Title: CCDC88B – Coiled-coil domain-containing protein 88B, Homo sapiens [A6NC98]

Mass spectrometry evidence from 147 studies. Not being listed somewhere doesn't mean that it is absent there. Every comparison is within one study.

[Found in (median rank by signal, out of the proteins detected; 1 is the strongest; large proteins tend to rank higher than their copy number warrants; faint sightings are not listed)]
* chorionic villi — rank 280 of 1500 (1 study)
* RC-K8 cells — rank 680 of 7800 (1 study)
* OCI-Ly1 cells — rank 720 of 7900 (1 study)
* neutrophils — rank 470 of 2900 (5 studies, 210 to 1600)
* blood neutrophils — rank 620 of 3500 (10 studies, middle half 480 to 900)
* pleura — rank 910 of 5500 (1 study)
* SKM-1 cells — rank 1100 of 6000 (1 study)
* T2 cells — rank 1000 of 4700 (1 study)
* THP-1 macrophages (Homo sapiens with Vaccinia virus) — rank 1300 of 7200 (1 study)
* head and neck squamous cell carcinoma tumor — rank 1400 of 9200 (1 study)
* TEX cells — rank 1300 of 6800 (1 study)
* JJN-3 cells — rank 1500 of 8400 (1 study)
* iPSC-derived microglia — rank 1400 of 6700 (2 studies, 720 to 2000)
* SD-1 cells — rank 1300 of 5700 (1 study)
* adipose tissue mast cells — rank 940 of 3000 (1 study)
* low-density neutrophils — rank 1000 of 3200 (1 study)
* skin-derived mast cells — rank 1200 of 4100 (1 study)
* NB4 cells — rank 1200 of 3800 (1 study)
* monocytes — rank 1200 of 3400 (2 studies, 770 to 1500)
* bone marrow plasma cells — rank 1600 of 5900 (1 study)
* KBM-7 cells — rank 1900 of 7500 (1 study)
* spleen — rank 1300 of 3200 (1 study)
* induced regulatory T cells — rank 1300 of 3500 (1 study)
* peripheral blood mononuclear cells — rank 1800 of 6100 (4 studies, 680 to 3200)
* hCMEC/D3 cells — rank 1400 of 3200 (1 study)
* Burkitt lymphoma tumor — rank 1700 of 4900 (1 study)
* colon organoids — rank 2100 of 7500 (1 study)
* SeAx cells — rank 1400 of 3500 (1 study)
* SEM cells — rank 2200 of 8100 (1 study)
* sputum — rank 1200 of 2600 (1 study)
* activated CD4+ T cells — rank 1500 of 3400 (1 study)
* MM.1S cells — rank 1900 of 5600 (8 studies, middle half 1500 to 2400)
* bronchoalveolar lavage fluid — rank 1700 of 4600 (1 study)
* RPMI-8226 cells — rank 2000 of 6200 (2 studies, 1600 to 2500)
* CD4+CCR6+ T cells — rank 1900 of 5000 (1 study)
* gingival crevicular fluid (Homo sapiens with microbial community) — rank 1300 of 2500 (1 study)
* memory T cells — rank 2000 of 5500 (1 study)
* THP-1 cells (Homo sapiens with Semliki Forest virus) — rank 1900 of 4900 (1 study)
* tear fluid — rank 1600 of 3200 (2 studies, 1300 to 1900)
* vertebra — rank 2100 of 5700 (1 study)
* mature monocyte-derived dendritic cells (Homo sapiens with human herpesvirus 2) — rank 1700 of 3800 (1 study)
* colon goblet cells — rank 2300 of 6800 (1 study)
* THP-1 cells — rank 2100 of 5500 (12 studies, middle half 1200 to 2800)
* Ramos cells — rank 2400 of 6700 (2 studies)
* intermediate monocytes — rank 1900 of 4100 (1 study)
* MO3.13 cells — rank 1300 of 2000 (1 study)
* T cells — rank 1900 of 4400 (3 studies, 1800 to 2000)
* cultured cancer cells — rank 2700 of 8300 (1 study)
* HL-60 cells — rank 1900 of 3800 (1 study)
* MOLT-4 cells — rank 2200 of 5000 (1 study)
* CD3+ T cells — rank 1800 of 3100 (1 study)
* vertebra bone marrow — rank 2300 of 5400 (1 study)
* OCI-AML2 cells — rank 2500 of 6100 (1 study)
* pelvis bone marrow — rank 2400 of 5500 (1 study)
* Jurkat cells — rank 2700 of 7000 (4 studies, 320 to 4200)
* PLB-985 cells — rank 2500 of 5900 (1 study)
* CD8+ CAR-T cells — rank 2600 of 6400 (1 study)
* U937 cells — rank 2800 of 6800 (2 studies, 2000 to 3500)
* THP-1 macrophages — rank 2500 of 5500 (6 studies, 1300 to 3700)
* ML-2 cells — rank 2600 of 5800 (1 study)
* OCI-AML3 cells — rank 2700 of 6000 (1 study)
* monocyte-derived mature dendritic cells (Homo sapiens with Human alphaherpesvirus 2) — rank 2200 of 3900 (1 study)
* monocyte-derived mature dendritic cells (Homo sapiens with Human alphaherpesvirus 1) — rank 2200 of 3900 (1 study)
* monocyte-derived macrophages — rank 2800 of 6300 (2 studies, 1500 to 4100)
* pelvis — rank 2600 of 5400 (1 study)
* naive T cells — rank 2600 of 5400 (1 study)
* pancreas — rank 2900 of 6400 (1 study)
* CD8+ T cell clones — rank 1900 of 2800 (1 study)
* lymphoma cell lines — rank 3500 of 9100 (1 study)
* iPSC-derived macrophages — rank 3100 of 7200 (2 studies, 2800 to 3400)
* CD34+ hematopoietic stem/progenitor cells — rank 3100 of 7000 (1 study)
* sperm — rank 2800 of 5600 (2 studies, 1500 to 4100)
* MV4-11 cells — rank 3100 of 6700 (3 studies, 2900 to 4000)
* skull — rank 2700 of 5100 (1 study)
* regulatory T cells — rank 2200 of 3100 (1 study)
* thyroid gland — rank 2500 of 4000 (1 study)
* monocyte-derived mature dendritic cells — rank 2500 of 3900 (1 study)
* CD4+ T cells — rank 3500 of 7700 (2 studies, 1900 to 5100)
* mature monocyte-derived dendritic cells — rank 2500 of 3800 (1 study)
* MOLM-13 cells — rank 3200 of 5800 (1 study)
* pancreatic cancer cells — rank 3300 of 6300 (1 study)
* lung tumor — rank 3500 of 6800 (2 studies, 2400 to 4500)
* macrophages — rank 2600 of 3900 (1 study)
* AML blasts — rank 3200 of 5800 (2 studies, 3100 to 3400)
* Kasumi-1 cells — rank 2900 of 4200 (1 study)
* tonsil — rank 3200 of 5000 (1 study)
* melanoma — rank 3900 of 7300 (1 study)
* transplanted colon organoids — rank 3200 of 4700 (1 study)
* peripheral blood leukemia cells — rank 3600 of 5600 (1 study)
* U1 cells (Homo sapiens with Human immunodeficiency virus 1) — rank 4000 of 6400 (1 study)
* Mono-Mac-6 cells — rank 4000 of 6000 (1 study)
* colorectal tumor — rank 4700 of 8000 (2 studies, 4200 to 5100)
* EOL-1 cells — rank 4000 of 5900 (1 study)
* leukemic stem/progenitor cells — rank 4600 of 7800 (1 study)
* kidney — rank 4300 of 6400 (1 study)
* NCI-H929 cells — rank 5000 of 8500 (1 study)
* synovial membrane — rank 4500 of 7000 (1 study)
* microglia — rank 4600 of 7200 (1 study)
* pancreatic tumor — rank 5400 of 8200 (2 studies, 4900 to 6000)
* lentoid bodies — rank 5700 of 8700 (1 study)
* mobilized peripheral blood CD34+ cells — rank 5500 of 8300 (1 study)

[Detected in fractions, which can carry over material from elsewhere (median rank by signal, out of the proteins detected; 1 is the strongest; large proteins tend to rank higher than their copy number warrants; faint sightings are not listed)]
* A549 cells, late endosomes (Homo sapiens with Influenza A virus) — rank 860 of 7200 (1 study)
* neutrophils, cytosol — rank 440 of 1500 (1 study)
* A549 cells, early endosomes (Homo sapiens with Influenza A virus) — rank 2000 of 7400 (1 study)

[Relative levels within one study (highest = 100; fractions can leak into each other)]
* haematopoietic and lymphoid cancer cell lines 100, skin cancer cell lines 26, esophagus cancer cell lines 24, ovary cancer cell lines 20, down to soft tissue cancer cell lines 12
* Kupffer cells 100
* SKM-1 cells 100, SD-1 cells 77, OCI-AML2 cells 28, PLB-985 cells 27, down to HL-60 cells 1
* TALL-104 cells 100, CCRF-SB cells 59, COG-LL-317 cells 50, COG-LL-356h cells 49, down to DND-41 cells 9

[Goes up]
* 14 days on 2D polystyrene vs day 0 [CD34-positive hematopoietic stem cells from mobilized peripheral blood of healthy donors, expanded in vitro]: 2.2× (n=4)
* 14 days on 3D PDMS scaffolds vs day 0 [CD34-positive hematopoietic stem cells from mobilized peripheral blood of healthy donors, expanded in vitro]: 2.1× (n=4)
* day 1 vs day 0 of neuronal differentiation [H9 human embryonic stem cells differentiating into induced neurons by NGN2 induction]: 3.2× (n=2)
* day 2 vs day 0 of neuronal differentiation [H9 human embryonic stem cells differentiating into induced neurons by NGN2 induction]: 3.8× (n=2)
* day 4 vs day 0 of neuronal differentiation [H9 human embryonic stem cells differentiating into induced neurons by NGN2 induction]: 4.8× (n=2)
* day 6 vs day 0 of neuronal differentiation [H9 human embryonic stem cells differentiating into induced neurons by NGN2 induction]: 7.1× (n=2); this study has 3 more such comparisons
* M1 polarization (LPS + IFN-gamma) vs M2 polarization (IL-4 + IL-13) [in vitro polarized macrophages derived from blood monocytes of healthy donors]: 9.3× (n=3)
* DON vs untreated [human U1 promonocytic cells latently infected with HIV-1]: 1.4× (n=3)

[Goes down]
* adrenocortical tumour vs normal adrenal tissue [adrenal gland tissue from children]: 1.6× (n=32)
* TGS1 knockdown vs control shRNA [human acute myeloid leukaemia cells]: 1.6× (n=3)
* iPSC 201B7 vs parental dermal fibroblasts [human induced pluripotent stem cells 201B7 vs human dermal fibroblasts HDF1388 in culture]: quantified only in Fibroblasts (n=3)
* day 3 of neuronal differentiation vs undifferentiated iPSCs [human KOLF2.1J iPSCs differentiated into neurons in culture]: 1.7× (n=5)
* day 7 of neuronal differentiation vs undifferentiated iPSCs [human KOLF2.1J iPSCs differentiated into neurons in culture]: 4.2× (n=5)
* day 10 of neuronal differentiation vs undifferentiated iPSCs [human KOLF2.1J iPSCs differentiated into neurons in culture]: 6.1× (n=5)
* day 14 of neuronal differentiation vs undifferentiated iPSCs [human KOLF2.1J iPSCs differentiated into neurons in culture]: quantified only in day 0 (n=5)
* day 28 of neuronal differentiation vs undifferentiated iPSCs [human KOLF2.1J iPSCs differentiated into neurons in culture]: quantified only in day 0 (n=5)
* day 5 vs day 3 of doxycycline-induced NGN3 differentiation [human NGN3-inducible iPSC-derived neurons (NGN3m line) differentiated in culture]: quantified only in Day 3 (n=3)
* M1 macrophages vs monocytes [monocyte-derived myeloid cells from healthy human blood donors vs monocytes from healthy human blood donors]: 2.1× (n=3)
* M2 macrophages vs monocytes [monocyte-derived myeloid cells from healthy human blood donors vs monocytes from healthy human blood donors]: 2.5× (n=3)
* CAF-induced MDSC vs immature dendritic cells [monocyte-derived myeloid cells from healthy human blood donors]: 2.5× (n=3)

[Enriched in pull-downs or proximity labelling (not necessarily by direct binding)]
* FLAG-TOM20 pull-down vs control pull-down [anti-FLAG pull-downs of mitochondria from human HEK293 Flp-In T-REx cells]: 3.8× (n=4)
* BirA-KINDLIN3 vs wild type, both with biotin [streptavidin pull-downs from human NB4 promyelocytic leukemia cells differentiated with ATRA for 7 days]: quantified only in BirA-KINDLIN3 + biotin (n=3)

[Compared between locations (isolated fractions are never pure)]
* late vs early endosomes, infected without amphotericin B [Homo sapiens A549 cells]: 3.3× higher (n=3)
* nucleus vs cytosol, resting cells [Homo sapiens CD4+ T cells]: 3.1× lower (n=3)
* membrane/organelle fraction vs cytosol, resting cells [Homo sapiens CD4+ T cells]: 2.3× lower (n=3)
* low-density vs normal-density neutrophils, both from G-CSF-treated donors [Homo sapiens]: 2.8× lower (n=6)
* low-density vs normal-density neutrophils, both after surgery [Homo sapiens]: 1.8× lower (n=4)

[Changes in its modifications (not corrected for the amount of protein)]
* S1370 phosphorylation (A6NC98): ZNF217 knockout vs wild type [human RC-K8 lymphoma cell clones]: 3.4× higher (n=4)
* S1380 phosphorylation (A6NC98): 30 min anti-IgM stimulation vs unstimulated, both with DMSO solvent [human BL-2 Burkitt lymphoma cells]: 1.3× higher (n=2)
* S1408 phosphorylation (A6NC98): lipid-tethered Siglec-9 glycopolypeptide vs vehicle, both with LPS for 5 min [CMAS knockout THP-1 macrophages stimulated with LPS]: 1.6× lower (n=3)
* S1475 phosphorylation (A6NC98): SCF (8 min) vs untreated [human skin-derived mast cells cultured from skin]: 5.8× higher (n=3)
* S1475 phosphorylation (A6NC98): SCF (30 min) vs untreated [human skin-derived mast cells cultured from skin]: 6.3× higher (n=3)
* S1475 phosphorylation (A6NC98): SCF (8 min) vs untreated [human skin-derived mast cells cultured from foreskin tissue]: 5.8× higher (n=3)
* S1475 phosphorylation (A6NC98): SCF (30 min) vs untreated [human skin-derived mast cells cultured from foreskin tissue]: 6.3× higher (n=3)
* S436 phosphorylation (A6NC98): SCF (8 min) vs untreated [human skin-derived mast cells cultured from skin]: 2.1× higher (n=3)
* S436 phosphorylation (A6NC98): SCF (30 min) vs untreated [human skin-derived mast cells cultured from skin]: 2.5× higher (n=3)
* S436 phosphorylation (A6NC98): SCF (8 min) vs untreated [human skin-derived mast cells cultured from foreskin tissue]: 2.1× higher (n=3)
* S436 phosphorylation (A6NC98): SCF (30 min) vs untreated [human skin-derived mast cells cultured from foreskin tissue]: 2.5× higher (n=3)
* S436 phosphorylation (A6NC98): lipid-tethered Siglec-9 glycopolypeptide vs vehicle, both with LPS for 5 min [CMAS knockout THP-1 macrophages stimulated with LPS]: 1.4× higher (n=3)
* S600 phosphorylation (A6NC98): z-VAD-FMK added to carfilzomib vs carfilzomib alone [human MM.1S multiple myeloma cells]: 2.7× higher (n=3)
* S600 phosphorylation (A6NC98): SCF (8 min) vs untreated [human skin-derived mast cells cultured from skin]: 3× higher (n=3)
* S600 phosphorylation (A6NC98): SCF (30 min) vs untreated [human skin-derived mast cells cultured from skin]: 5.1× higher (n=3)
* S600 phosphorylation (A6NC98): SCF (8 min) vs untreated [human skin-derived mast cells cultured from foreskin tissue]: 3× higher (n=3)
* S600 phosphorylation (A6NC98): SCF (30 min) vs untreated [human skin-derived mast cells cultured from foreskin tissue]: 5.1× higher (n=3)
* T1471 phosphorylation (A6NC98): 30 min anti-IgM stimulation vs unstimulated, both with DMSO solvent [human BL-2 Burkitt lymphoma cells]: 1.5× lower (n=2)
* T1471 phosphorylation (A6NC98): SCF (8 min) vs untreated [human skin-derived mast cells cultured from skin]: 2.4× lower (n=3)
* T1471 phosphorylation (A6NC98): SCF (30 min) vs untreated [human skin-derived mast cells cultured from skin]: 2.2× lower (n=3)
* T1471 phosphorylation (A6NC98): SCF (8 min) vs untreated [human skin-derived mast cells cultured from foreskin tissue]: 2.4× lower (n=3)
* T1471 phosphorylation (A6NC98): SCF (30 min) vs untreated [human skin-derived mast cells cultured from foreskin tissue]: 2.2× lower (n=3)